# bbg (Big bang, isoform C) in Drosophila melanogaster [Q9VUE8]

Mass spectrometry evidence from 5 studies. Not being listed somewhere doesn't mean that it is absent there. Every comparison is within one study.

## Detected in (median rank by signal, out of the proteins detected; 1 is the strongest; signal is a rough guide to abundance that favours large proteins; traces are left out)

- whole body — rank 890 of 4300 (2 studies, 750 to 1000)
- prepupa — rank 3400 of 6900 (1 study)
- larva — rank 3100 of 5100 (2 studies, 2700 to 3600)
- testis — rank 3500 of 5700 (1 study)